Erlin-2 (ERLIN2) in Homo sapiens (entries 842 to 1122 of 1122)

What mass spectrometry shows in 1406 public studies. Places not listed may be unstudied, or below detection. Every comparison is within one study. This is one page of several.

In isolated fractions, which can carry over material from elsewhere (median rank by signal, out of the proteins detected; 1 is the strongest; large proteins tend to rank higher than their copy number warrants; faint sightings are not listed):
* spinal cord, synaptoneurosomes: no. 410 of 5500 (1 study)
* A549 cells, late endosomes (Homo sapiens with Influenza A virus): no. 480 of 7200 (1 study)
* SH-SY5Y cells, plasma membrane: no. 390 of 4600 (1 study)
* ARPE-19 cells, early endosomes: no. 300 of 2600 (1 study)
* glomerulus, cellular fraction: no. 280 of 2300 (1 study)
* K562 cells, mitochondria insoluble fraction: no. 310 of 2700 (1 study)
* rhabdomyosarcoma cells, membranes: no. 400 of 4500 (1 study)
* NB-EBC1 cells, plasma membrane: no. 430 of 5000 (1 study)
* U2OS cells, mitochondria-enriched membranes: no. 380 of 3900 (1 study)
* Huh7 cells, polysomes: no. 200 of 990 (1 study)
* omentum, extracellular matrix: no. 170 of 730 (1 study)
* kidney organoids, cellular fraction: no. 420 of 4100 (1 study)
* trophectoderm stem cells, nanovesicles: no. 300 of 2100 (1 study)
* SUM159PT cells, lipid droplets: no. 170 of 620 (1 study)
* LAPC-4 cells, extracellular vesicles: no. 510 of 5600 (1 study)
* cerebral cortex, microvessels: no. 540 of 6100 (1 study)
* induced pluripotent stem cells, mitochondria-enriched membranes: no. 400 of 3300 (1 study)
* kidney organoids, extracellular matrix: no. 410 of 3500 (1 study)
* BV-173 cells, cell surface: no. 350 of 2500 (1 study)
* HEK293T cells, lysosomes: no. 380 of 2700 (1 study)
* placenta, extracellular matrix: no. 240 of 1100 (1 study)
* HEK293T cells, mitochondria: no. 380 of 2800 (2 studies, 380 to 390)
* liver, RIPA-insoluble fraction: no. 290 of 1600 (1 study)
* ARH-77 cells, cell surface: no. 370 of 2500 (1 study)
* neuroblastoma xenograft, plasma membrane: no. 480 of 4300 (1 study)
* virions (Zaire ebolavirus with Homo sapiens): no. 440 of 3300 (1 study)
* NGP cells, plasma membrane: no. 570 of 5500 (1 study)
* HEK293F cells, nucleus: no. 560 of 5100 (1 study)
* MCF7 cells, membrane and organelle fraction: no. 350 of 1800 (1 study)
* gastric mucus, mucus: no. 250 of 970 (1 study)
* retina, RIPA buffer extract: no. 560 of 4600 (1 study)
* HEK293 cells, exported nanoparticle-condensate complexes: no. 420 of 2500 (1 study)
* TOM-1 cells, cell surface: no. 400 of 2300 (1 study)
* carotid atherosclerotic plaque, extracellular vesicles: no. 280 of 1100 (1 study)
* NCI-H358 tumoroids, extracellular matrix extract: no. 430 of 2500 (1 study)
* 16HBE14o- cells, microvesicles: no. 530 of 3800 (1 study)
* RPMI 8226 cells, cell surface: no. 460 of 2900 (2 studies, 380 to 540)
* fibroblasts, organelles: no. 710 of 6700 (1 study)
* NCI-H358 cells in decellularized lung scaffold, extracellular matrix extract (Homo sapiens with Rattus norvegicus): no. 480 of 3000 (1 study)
* K562 cells, mitochondria: no. 490 of 3100 (1 study)
* lung, extracellular vesicles: no. 380 of 1800 (1 study)
* virions (Human betaherpesvirus 5 with Homo sapiens): no. 440 of 2300 (2 studies, 430 to 440)
* Huh7 cells, polysomes (Homo sapiens with Zika virus): no. 280 of 960 (1 study)
* substantia nigra, synaptosomes: no. 300 of 1100 (1 study)
* BEL-1 cells, cell surface: no. 440 of 2300 (1 study)
* HEK293T cells, extracellular vesicles: no. 600 of 4200 (1 study)
* fibroblasts, organelles (Homo sapiens with Murine respirovirus): no. 780 of 6700 (1 study)
* EBV B lymphoblastoid cells, cell surface: no. 500 of 2700 (1 study)
* NCCIT cells, membranes: no. 580 of 3400 (1 study)
* RPE-1 cells, cell-derived extracellular matrix: no. 350 of 1200 (1 study)
* RS4;11 cells, cell surface: no. 510 of 2600 (1 study)
* lung, insoluble fraction: no. 370 of 1400 (1 study)
* OVCAR-8 cells, cell surface: no. 360 of 1300 (1 study)
* ascites, extracellular vesicles: no. 560 of 2900 (1 study)
* cerebral cortex, synaptoneurosomes: no. 770 of 5400 (1 study)
* HEK293 cells, mitochondria: no. 620 of 3400 (5 studies, 430 to 820)
* fetal cortex cerebroids, insoluble extracellular matrix fraction: no. 540 of 2500 (1 study)
* liver, RIPA-soluble fraction: no. 510 of 2200 (1 study)
* SEM cells, cell surface: no. 540 of 2400 (1 study)
* iPSC-derived cortical neurons, insoluble fraction: no. 630 of 3200 (1 study)
* HepG2 cells, mitochondria: no. 460 of 1700 (1 study)
* AMO-1 cells, cell surface: no. 580 of 2600 (1 study)
* PC-3 cells, membranes: no. 760 of 4600 (1 study)
* MDA-MB-231 cells, mitochondria: no. 520 of 2100 (1 study)
* HUVEC, extracellular matrix deposit: no. 470 of 1700 (1 study)
* K562 cells, mitochondria soluble fraction: no. 530 of 2200 (1 study)
* engineered vascular tissue, soluble extract: no. 1000 of 8100 (1 study)
* umbilical vein endothelial cells, mitochondria: no. 630 of 2900 (1 study)
* HCT116 cells, nucleus: no. 810 of 4700 (1 study)
* MCF-12F cells, mitochondria: no. 550 of 2100 (1 study)
* U2OS cells, mitochondrial membranes: no. 740 of 3600 (1 study)
* MDA-MB-231 cells, membranes: no. 810 of 4300 (1 study)
* DOK cells, migrasomes: no. 590 of 2300 (1 study)
* appendix, lysosome-enriched fraction: no. 580 of 2100 (1 study)
* KBM-7 cells, chromatin: no. 720 of 3200 (1 study)
* fetal cortex cerebroids, soluble ECM fraction: no. 670 of 2800 (1 study)
* BEAS-2B cells, cytoplasm: no. 790 of 3800 (1 study)
* fibroblasts, nucleus (Homo sapiens with Murine respirovirus): no. 1000 of 6600 (1 study)
* liver, low-speed pellet: no. 780 of 3600 (1 study)
* fibroblasts, nucleus: no. 1100 of 6600 (1 study)
* retina, lysis buffer extract: no. 880 of 4400 (1 study)
* Huh7 cells, nucleus: no. 880 of 4200 (1 study)
* MOLM-14 cells, extracellular vesicles: no. 730 of 2800 (1 study)
* REH cells, cell surface: no. 650 of 2300 (1 study)
* PNT2 cells, membranes: no. 770 of 3000 (1 study)
* naive pluripotent stem cells, chromatin: no. 1100 of 5600 (1 study)
* RPE1 cells, chromatin: no. 1000 of 4600 (1 study)
* HEK293 cells, Sarkosyl-soluble fraction: no. 870 of 3300 (1 study)
* brain white matter, myelin: no. 1000 of 4600 (1 study)
* HEK293 cells, nucleoplasm: no. 940 of 3700 (2 studies, 740 to 1100)
* HEK293F cells, cytoplasm: no. 1200 of 5700 (1 study)
* PC-3 cells, extracellular vesicles: no. 940 of 3600 (1 study)
* LNCaP cells, extracellular vesicles: no. 980 of 3800 (1 study)
* HEK293 cells, soluble fraction: no. 1100 of 4300 (1 study)
* bronchial epithelial cells, mucus: no. 1000 of 4000 (1 study)
* white matter, extracellular vesicles: no. 990 of 3500 (1 study)
* Huh7 cells, cytoplasm: no. 1300 of 5700 (1 study)
* HEK293 cells, chromatin: no. 1200 of 4500 (1 study)
* NBL-S cells, plasma membrane: no. 1300 of 4800 (1 study)
* 16HBE14o- cells, microvesicles (Homo sapiens with Mycobacteroides abscessus): no. 1300 of 4500 (1 study)
* foreskin fibroblasts, cytoplasm: no. 1600 of 5900 (1 study)
* K562 cells, NP-40-soluble fraction: no. 1600 of 5400 (1 study)
* IMR-90 cells, soluble fraction: no. 2000 of 7100 (1 study)

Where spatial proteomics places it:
* endoplasmic reticulum: U2OS cells, Flp-In 293 cells, MRC-5 cells, fibroblasts, HFFF2 cells, liver, HEK293 cells, THP-1 cells, iNeurons, CFBE41o- cells, A549 cells

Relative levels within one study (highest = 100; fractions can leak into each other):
* endometrium cancer cell lines 100, central nervous system cancer cell lines 86, soft tissue cancer cell lines 79, bone cancer cell lines 74, down to pleura cancer cell lines 37
* hCMEC/D3 cells crude membranes 100, hCMEC/D3 cells plasma membrane 78, HBMEC/ciB cells crude membranes 42, HBMEC/ciB cells plasma membrane 32
* T47D cells 100, HCC1419 cells 77, HCC38 cells 76, MDA-MB-157 cells 74, down to SUM149PT cells 38
* hepatocytes 100, Kupffer cells 37, hepatic stellate cells 25, liver sinusoidal endothelial cells 14
* induced pluripotent stem cells 100, RKO cells 92, HT-29 cells 41
* BV-173 cells cell surface 100, TOM-1 cells cell surface 71, EBV B lymphoblastoid cells cell surface 60, RS4;11 cells cell surface 56, down to SUP-B15 cells cell surface 25
* MM1 cells 100, KG-1a cells 76, KG-1 cells 66, MOLM-13 cells 62, down to HEL92.1.7 cells 11
* SK-MEL-3 cells 100, SH-4 cells 95, RPMI-7951 cells 51, G-361 cells 48, down to A375 cells 30
* COG-LL-355h cells 100, Kasumi-10 cells 79, TMD5 cells 67, Kasumi-9 cells 65, down to COG-LL-317 cells 28
* Caco-2 cells membranes 100, PNT2 cells membranes 24, SK-BR-3 cells membranes 18
* fractions of trophectoderm stem cells: nanovesicles 100, whole 34, extracellular vesicles 19
* SK-N-AS cells 100, HEK293T cells 60, CAL-33 cells 36, Jurkat cells 25
* RPE1 cells 100, HEK293T cells 76, HCT116 cells 46, U2OS cells 38
* PLC/PRF/5 cells 100, HepG2 cells 63, Huh7 cells 62, Hep3B cells 58, down to SNU-182 cells 23
* LPS141 cells 100, NCI-H1975 cells 95, K562 cells 95, A431 cells 89, down to Jurkat cells 35
* AsPC-1 cells 100, MIA PaCa-2 cells 44, SW1990 cells 40, HPAC cells 39, down to PANC-1 cells 6
* LNCaP cells 100, HepG2 cells 47, GAMG cells 45, A549 cells 38, down to Jurkat cells 20
* IGROV1 cells 100, KURAMOCHI cells 73, SK-OV-3 cells 67, JHOC-5 cells 64, down to A2780 cells 30
* T47D cells mitochondria 100, MDA-MB-231 cells mitochondria 32, MCF-12F cells mitochondria 21
* NOMO-1 cells 100, MOLM-16 cells 33, K562 cells 20
* MCF10A cells 100, MDA-MB-231 cells 55, BT-549 cells 35
* fractions of HEK293T cells: REEP5-positive ER membrane vesicles 100, microsomes 10, whole 3
* fractions of HEK293T cells: SEC61b-positive ER membrane vesicles 100, microsomes 15, whole 6
* fractions of MDA-MB-231 cells: motile vesicles 100, large extracellular vesicles 60, blebbisomes 29, small extracellular vesicles 2

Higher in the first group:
* human 22Rv1 prostate cancer cells vs human RWPE-1 benign prostate epithelial cells | 22Rv1 prostate cancer cells vs benign RWPE-1 cells, both in MEM | 5.6x (n=3)
* human A375 melanoma cells | riboflavin-deficient vs 1 µM riboflavin medium, 144 h | 1.5x (n=5)
* primary B cells isolated from human peripheral blood and cultured | EBV infection (7 days) vs uninfected | 1.4x (n=3)
* primary B cells isolated from human peripheral blood and cultured | EBV infection (14 days) vs uninfected | 1.7x (n=3)
* primary B cells isolated from human peripheral blood and cultured | EBV infection (28 days) vs uninfected | 1.9x (n=3)
* sorted CD14++CD16- classical blood monocytes of adults | ARDS vs healthy control | 3.1x (n=4)
* circulating blood neutrophils from adult humans | ARDS survivors (3-6 months after admission) vs healthy controls | 4.3x (n=8)
* large extracellular vesicles isolated from blood plasma of healthy adults | 7 days storage vs immediate processing, citrate tube | quantified only in Citrate 7 d (n=3)
* human bone marrow-derived mesenchymal stromal cells expanded in culture | adipogenic differentiation (14 days) vs undifferentiated | 2.3x (n=5)
* human cerebral organoids derived from stem cells | day 25 vs day 0 of differentiation | 1.4x (n=4)
* cultured human cells (FamC set) | Torin plus ATR inhibitor vs Torin alone | 1.7x (n=4)
* cultured human cells (FamB set) | Torin plus ATR inhibitor vs Torin alone | 1.4x (n=4)
* human neocortex-derived neuroepithelial stem cell cultures | 30 days of differentiation vs undifferentiated stem cells | 3.2x (n=3)
* human neocortex-derived neuroepithelial stem cell cultures | 60 days of differentiation vs undifferentiated stem cells | 4.8x (n=3)
* human neocortex-derived neuroepithelial stem cell cultures | 90 days of differentiation vs undifferentiated stem cells | 5.2x (n=3)
* human neocortex-derived neuroepithelial stem cell cultures | 120 days of differentiation vs undifferentiated stem cells | 4x (n=2)
* normal human epidermal keratinocytes cultured from neonatal foreskin | Q-VD-OPh vs DMSO vehicle | 1.9x (n=3)
* frontal cortex tissue homogenates from human donors | Alzheimer's disease (Braak 4-6) vs non-demented controls (Braak 0-3) | 1.5x (n=30)
* human GSC456 glioblastoma stem cells | YRDC knockdown vs control knockdown, both in high threonine medium | 1.5x (n=4)
* human HCC827 lung adenocarcinoma cells | gefitinib-resistant HCC827/GR vs parental HCC827 | 1.7x (n=3)
* human HEK293 cells | MRPS27 knockout vs wild type | 2.1x (n=4)
* human HEK293T cells | chronic heat stress 39 °C for 1 day vs 37 °C, wild type | 1.5x (n=3)
* human HEK293T cells | chronic heat stress 39 °C for 4 days vs 37 °C, Hsp90α knockout | 1.7x (n=3)
* human HEK293T cells | chronic heat stress 39 °C for 4 days vs 37 °C, Hsp90β knockout | 1.5x (n=3)
* human Hep3B hepatoma cells with endogenous PNPLA3 (HiBiT-tagged) | PNPLA3-I148M vs wild-type PNPLA3 | 1.4x (n=8)
* immature hepatocytes (day 16 of differentiation) derived from human embryonic stem cells | HNF4A DNA-binding domain deletion vs wild type, at day 16 | 1.6x (n=4)
* human HL-60 acute myeloid leukemia cells | venetoclax-azacitidine resistant subline vs parental | 1.7x (n=4)
* human HMC3 microglial cells | Torin2 (24 h) vs DMSO | 1.7x (n=3)
* human HT-1080 fibrosarcoma cells | miR-940 overexpression vs control pre-miR transfection | 1.7x (n=4)
* human HT-1080 fibrosarcoma cells | RSL3 vs vehicle (DMSO) | 1.3x (n=3)
* human HT29 colorectal cancer cells | PHD2 and GSTP1 double knockout vs control | 1.6x (n=3)
* human Huh7 hepatoma cells | MERS-CoV infection (24 h) vs mock | 1.4x (n=3)
* human imBMEP-A immortalized bone marrow erythroid progenitor cells | day 7 vs day 0 of differentiation | 1.8x (n=8)
* proliferative early-passage human IMR90 lung fibroblasts | Inflachromene (5 days) vs untreated | 1.8x (n=3)
* induced hepatocytes differentiated from human iPSCs in culture vs human induced pluripotent stem cells | induced hepatocytes vs iPSCs, both control | 1.8x (n=5)
* H9 human embryonic stem cells differentiating into induced neurons by NGN2 induction | day 4 vs day 0 of neuronal differentiation | 1.4x (n=2)
* H9 human embryonic stem cells differentiating into induced neurons by NGN2 induction | day 8 vs day 0 of neuronal differentiation | 1.6x (n=2)
* H9 human embryonic stem cells differentiating into induced neurons by NGN2 induction | day 10 vs day 0 of neuronal differentiation | 1.6x (n=2)
* day-12 induced neurons derived from human H9 embryonic stem cells | FAM134A/B/C, TEX264 and CCPG1 quintuple knockout vs wild type | 1.3x (n=3)
* human H9 embryonic stem cell-derived induced neurons at day 20 of differentiation | ATG12 knockout vs wild type | 1.7x (n=4)
* human H9 embryonic stem cell-derived induced neurons at day 20 of differentiation | penta ER-phagy receptor knockout vs wild type | 1.3x (n=4)
* human induced pluripotent stem cells differentiated into keratinocytes in culture | day 17 of differentiation vs day 0 | 1.6x (n=5)
* human Ff-I01 iPSCs differentiated into hepatocyte-like cells in 2D culture | day 4 of differentiation vs day 0 iPSCs | 2x (n=2)
* human Ff-I01 iPSCs differentiated into hepatocyte-like cells in 2D culture | day 7 of differentiation vs day 0 iPSCs | 3.3x (n=3)
* human Ff-I01 iPSCs differentiated into hepatocyte-like cells in 2D culture | day 9 of differentiation vs day 0 iPSCs | 3x (n=3)
* human Ff-I01 iPSCs differentiated into hepatocyte-like cells in 2D culture | day 11 of differentiation vs day 0 iPSCs | 3.4x (n=3); this study has 3 more such comparisons
* human Jurkat T cells | activation for 18 h vs unstimulated | 1.8x (n=3)
* kidney organoids differentiated from human induced pluripotent stem cells | day 34 vs day 22 of differentiation | 2.2x (n=3)
* human LNCaP prostate cancer cells vs human RWPE-1 benign prostate epithelial cells | LNCaP prostate cancer cells vs benign RWPE-1 cells, both in MEM | 3.8x (n=3)
* human LNCaP cells | compound T (48 h) vs DMSO | 2x (n=3)
* human MCF7 breast cancer cells | STARD7 shRNA knockdown vs control shRNA | 1.5x (n=3)
* human MCF7 breast cancer cells | long-term estrogen deprivation vs parental regular medium | 1.5x (n=3)
* human MDA-MB-231 triple-negative breast cancer cells | radioresistant vs parental (radiosensitive) | 1.6x (n=3)
* 3D neural stem cell spheroids derived from human SBAD2 iPSCs by neural induction vs human SBAD2 induced pluripotent stem cells | day 21 neural stem cells vs day 0 iPSCs | 1.7x (n=5)
* human OMM2.5 uveal melanoma cells expressing Cas9 with a doxycycline-inducible CDS2 sgRNA | doxycycline-induced CDS2 knockout vs DMSO vehicle | 1.3x (n=3)
* human PANC-1 pancreatic cancer cells | RMC-7977 (168 h) vs DMSO | 1.5x (n=3)
* pancreatic cells differentiated in vitro from human embryonic stem cell line HUES8 | day 59 duct-like organoids vs day 13 pancreatic progenitors | 1.6x (n=3)
* human PC3 prostate cancer cells vs human RWPE-1 benign prostate epithelial cells | PC3 prostate cancer cells vs benign RWPE-1 cells, both in MEM | 1.6x (n=3)
* human ReNcell neural stem cells differentiated into neurons | day 8 vs day 0 of neuronal induction, 2D culture | 2.1x (n=2)
* human ReNcell neural stem cells differentiated into neurons | day 18 vs day 0 of neuronal induction, 2D culture | 2.2x (n=2)
* human ReNcell neural stem cells differentiated into neurons | day 3 vs day 0 of neuronal induction, 3D culture | 1.5x (n=2)
* human ReNcell neural stem cells differentiated into neurons | day 8 vs day 0 of neuronal induction, 3D culture | 2x (n=2)
* human ReNcell neural stem cells differentiated into neurons | day 18 vs day 0 of neuronal induction, 3D culture | 2.2x (n=2)
* human SH-SY5Y neuroblastoma cells | differentiated vs undifferentiated, wild type | 1.5x (n=3)
* human SH-SY5Y neuroblastoma cells | retinoic acid in 10% FBS for 6 days vs undifferentiated | 1.7x (n=3)
* human SH-SY5Y neuroblastoma cells | retinoic acid then retinoic acid plus TPA in 10% FBS for 6 days vs undifferentiated | 1.7x (n=3)
* human SH-SY5Y neuroblastoma cells | retinoic acid then retinoic acid plus TPA in 3% FBS for 6 days vs undifferentiated | 1.5x (n=3)
* human SH-SY5Y neuroblastoma cells | differentiation for 10 days vs undifferentiated, wild type | 1.7x (n=3)
* 3D aggregates of human embryonic stem cell-derived cardiomyocytes (H9 line), 60 days old | sham-irradiated cultures at 7 days vs 1 day | 1.6x (n=5)
* human pluripotent stem cells differentiating into cerebral organoids | 8 days vs 0 min of differentiation | 1.3x (n=4)
* patient-derived SU-DIPGXIII diffuse midline glioma cells | FB23-2 (8 µM, 24 h) vs DMSO | 2.3x (n=3)
* human SW620 colorectal adenocarcinoma cells vs human SW480 colorectal adenocarcinoma cells | SW620 vs SW480 cells | 1.4x (n=3)
* laser-microdissected grey matter of temporal cortex from human post-mortem brain | semantic dementia vs non-demented controls | 1.7x (n=22)
* formalin-fixed paraffin-embedded testis biopsies from men with azoospermia | hypospermatogenesis vs obstructive azoospermia with normal spermatogenesis | 1.9x (n=9)
* formalin-fixed paraffin-embedded testis biopsies from men with azoospermia | Sertoli cell only syndrome vs obstructive azoospermia with normal spermatogenesis | 2.7x (n=9)
* PMA-differentiated human THP-1 macrophages | MVA infection (12 h) vs mock-infected (12 h) | 1.5x (n=2)
* PMA-differentiated human THP-1 macrophages | MVA infection with cytosine arabinoside (12 h) vs mock-infected (12 h) | 1.4x (n=2)
* PMA-differentiated human THP-1 macrophages stimulated with LPS and IFNγ for 3 h | 2-bromopalmitate vs DMSO vehicle | 1.5x (n=3)
* PMA-differentiated human THP-1 macrophages vs human THP-1 cells | PMA-differentiated M0 macrophages vs undifferentiated THP-1 monocytes | 1.9x (n=3)

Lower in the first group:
* migrasomes purified from human 786-O renal carcinoma cells | ITM2B knockdown vs control | 1.5x (n=3)
* ascending colon biopsies from pediatric patients | ulcerative colitis affected area vs control | 1.5x (n=30)
* chromatin fraction of human BLaER1 cells | 24 h after induction vs uninduced, both DMSO vehicle | 1.8x (n=3)
* human bone marrow mesenchymal stem cells (hBMSCs) cultured on porous Ti-6Al-4V scaffolds for 24 h | TNT10 nanotube surface vs untreated titanium scaffold | 1.7x (n=3)
* surgically resected breast tissue from patients with triple-negative breast cancer | triple-negative breast tumor vs matched adjacent non-tumor tissue | 2.1x (n=9)
* human BT-549 breast cancer cells vs human MCF-10A breast epithelial cells | BT-549 triple-negative breast cancer cells vs non-tumorigenic MCF-10A cells | 2.8x (n=9)
* human CHLA-25 Ewing sarcoma cells with doxycycline-inducible EWSR1-ERG shRNA | doxycycline-induced EWSR1-ERG knockdown vs untreated | 1.5x (n=3)
* human CRL-1620 brain cancer cells | Plasmax vs DMEM culture medium | 1.7x (n=3)
* human EW-3 Ewing sarcoma cells with doxycycline-inducible EWSR1-ERG shRNA | doxycycline-induced EWSR1-ERG knockdown vs untreated | 1.9x (n=3)
* laser-microdissected epithelial cells from human fallopian tube lesions and high-grade serous carcinoma | invasive carcinoma vs FOXJ1-negative epithelium | 2.3x (n=6)
* human HCT116 colorectal cancer cells | BRG1 knockout after 8 months vs early time point | 1.3x (n=2)
* polysomes isolated from human Huh7 cells | poliovirus (4 h) vs mock | 2x (n=3)
* human Huh7.5 hepatoma cells transduced with lentivirus | dengue virus 2 infection vs mock, in empty-vector control cells | 2.5x (n=5)
* human iPSC-derived NGN2-induced glial-free excitatory neurons (igNeurons) differentiated from iPSCs | day 40 neurons vs undifferentiated iPSCs | 1.5x (n=3)
* human induced pluripotent stem cells 201B7 vs human dermal fibroblasts HDF1388 in culture | iPSC 201B7 vs parental dermal fibroblasts | 2x (n=3)
* human iPSC-derived cardiomyocytes | day 60 vs day 5 of maturation, cTnC D65A mutant | 1.7x (n=3)
* human NGN3-inducible iPSC-derived neurons (NGN3m line) differentiated in culture | day 1 vs day 0 of doxycycline-induced NGN3 differentiation | 1.5x (n=3)
* human K029A melanoma cells | chronic BRAF-inhibitor resistant vs parental, both DMSO-treated | 1.4x (n=3)
* human KGN granulosa tumor cells | PUM2 siRNA vs non-targeting siRNA | 1.6x (n=3)
* adjacent non-tumour kidney tissue from patients with chromophobe renal cell carcinoma | chromophobe renal cell carcinoma tumour vs adjacent healthy kidney tissue | 2.1x (n=10)
* immortalized human KM155C25 skeletal muscle satellite cells | differentiation day 4 (96 h) vs proliferating myoblasts (day -1) | 1.4x (n=3)
* liver tissue from patients with hepatocellular carcinoma | hepatocellular carcinoma tumor vs adjacent non-tumor tissue | 2.9x (n=124)
* liver tissue of hepatocellular carcinoma patients | hepatocellular carcinoma tumor vs matched adjacent non-tumor tissue | 2.6x (n=8)
* formalin-fixed paraffin-embedded liver tissue from patients with hepatocellular carcinoma | lymphocyte-rich hepatocellular carcinoma vs adjacent normal tissue | 1.6x (n=13)
* human MDA-MB-231 breast cancer cells vs human MCF-10A breast epithelial cells | MDA-MB-231 triple-negative breast cancer cells vs non-tumorigenic MCF-10A cells | 1.8x (n=9)
* human MDA-MB-435 cells | CPYPP (10 µM, 24 h) vs untreated | 1.7x (n=2)
* WHO grade I meningioma tumour tissue from patients | formalin-fixed paraffin-embedded vs fresh frozen preservation | 2.5x (n=8)
* in vitro polarized macrophages derived from blood monocytes of healthy donors | M1 polarization (LPS + IFN-gamma) vs M2 polarization (IL-4 + IL-13) | 1.6x (n=3)
* formalin-fixed paraffin-embedded pancreas tissue from people | acinar cell carcinoma vs normal | 1.6x (n=9)
* formalin-fixed paraffin-embedded pancreas tissue from people | pancreatic ductal adenocarcinoma vs normal | 1.5x (n=9)
* single human PC3 prostate cancer cells | cisplatin-induced drug-resistant cells vs parental | 1.6x (n=72)
* human induced pluripotent stem cell-derived retinal pigment epithelium monolayers | 12 h after enzymatic dissociation vs undissociated monolayer | 1.3x (n=3)
* human induced pluripotent stem cell-derived retinal pigment epithelium monolayers | 48 h after enzymatic dissociation vs undissociated monolayer | 1.6x (n=3)
* human SKBR3 cells | 10-fold excess cysteine vs complete medium (24 h) | 1.8x (n=3)
* pooled type II muscle fibers from skeletal muscle of women | 8 weeks of resistance training vs before training, type II fibers | 1.5x (n=12)
* human U-2 OS osteosarcoma cells | 32 °C vs 37 °C in non-silencing control cells | 1.5x (n=4)
* urothelial bladder cancer tissue from patients | stage T2-T3 grade 3 vs stage Ta grade 1 tumours | 1.8x (n=6)

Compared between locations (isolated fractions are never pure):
* Homo sapiens extracellular vesicles | adipocyte-fraction EVs vs stromal vascular fraction EVs | 7.3x higher (n=11)
* Homo sapiens | primary adipocytes vs stromal vascular fraction | 1.7x higher (n=7)
* extracellular vesicles isolated by density gradient from postmortem brain tissue of individuals with Alzheimer's disease | density fraction 4 (endo-lysosomal-enriched EVs) vs fraction 1 (plasma membrane-enriched EVs) | 2x higher (n=8)
* extracellular vesicles isolated by density gradient from postmortem brain tissue of individuals with Alzheimer's disease | density fraction 7 (mitochondria-enriched EVs) vs fraction 4 (endo-lysosomal-enriched EVs) | 2.6x higher (n=8)
* extracellular vesicles isolated by density gradient from postmortem brain tissue of individuals with Alzheimer's disease | density fraction 8 vs fraction 1 | 2.8x higher (n=5)
* Homo sapiens CD4+ T cells | membrane/organelle fraction vs cytosol, resting cells | 3.3x higher (n=3)
* cortical brain tissue of healthy adult humans | isolated cerebral vessels vs bulk cortical tissue | 3.4x higher (n=4)
* Homo sapiens cultured cells | nucleus vs cytoplasm in mock-infected cells | 2.3x higher (n=4)
* Homo sapiens | embryonic stem cells vs foreskin fibroblasts | 1.6x lower (n=3)
* laser-capture microdissected formalin-fixed lung tissue from humans | fibroblastic foci vs IPF alveoli | 1.6x lower (n=12)
* Homo sapiens | fibroblasts vs iPSCs | 1.7x higher (n=3)
* Homo sapiens | foreskin fibroblasts vs HS980 embryonic stem cells | 1.3x higher (n=3)
* Homo sapiens foreskin fibroblasts | nuclear vs cytoplasmic fraction, mock-infected | 7.4x higher (n=3)
* Homo sapiens plasma membrane | HBMEC/ciB vs hCMEC/D3 plasma membrane | 2.4x lower (n=3)
* Homo sapiens | immortalized HCMEC/D3 cells vs primary HBMVEC | 1.5x lower (n=3)
* Homo sapiens HEK293F cells | nuclear fraction vs cytoplasmic fraction | 2.9x higher (n=4)
* human HEK293T cells expressing cleavable epitope-tagged REEP5 | microsomes vs cell lysate | 2.8x higher (n=3)
* human HEK293T cells expressing cleavable epitope-tagged SEC61b | microsomes vs cell lysate | 2.4x higher (n=3)
* Homo sapiens | hepatic stellate cells vs hepatocytes | 3.2x lower (n=3)
* Homo sapiens | HepG2 cells vs PH5CH hepatocytes | 1.9x higher (n=3)
* Homo sapiens | HT-29 cells vs iPSCs | 2.4x lower (n=3)
* Homo sapiens | HUVECs vs iPSCs | 1.9x lower (n=3)
* Homo sapiens | hiPS cells vs HEK293 cells, both carrying inducible KRAB-dCas9 | 2.4x higher (n=3)
* Homo sapiens | KURAMOCHI vs NIHOVCAR3 cells | 1.6x higher (n=6)
* Homo sapiens | liver sinusoidal endothelial cells vs hepatocytes | 6.3x lower (n=3)
* extracellular vesicles from human MDA-MB-231 breast cancer cells | MoVes vs small EVs | 49x higher (n=3)
* human neural stem cells | nucleus vs cytosol | 1.6x higher (n=4)
* Homo sapiens | hSYN1::dTomato+ neurons vs SOX2::EGFP+ progenitors at day 60 | 1.5x lower (n=3)
* Homo sapiens | hSYN1::dTomato+ neurons vs SOX2::EGFP+ progenitors at day 90 | 1.6x lower (n=3)
* Homo sapiens | islets vs exocrine tissue, non-pregnant | 1.6x lower (n=6)
* Homo sapiens | stroma vs tumor epithelium | 1.8x lower (n=15)
* Homo sapiens | SCC-25 cells vs HSC-6 cells | 4.8x higher (n=3)
* Homo sapiens | skull vs pelvis | 1.5x higher (n=15)
* Homo sapiens trophectoderm stem cells | extruded nanovesicles vs whole cell lysate | 2.6x higher (n=5)
* Homo sapiens trophectoderm stem cells | extracellular vesicles vs whole cell lysate | 1.8x lower (n=6)
* laser-microdissected formalin-fixed post-mortem human brain tissue | white matter vs cortex in control brain | 2.4x higher (n=3)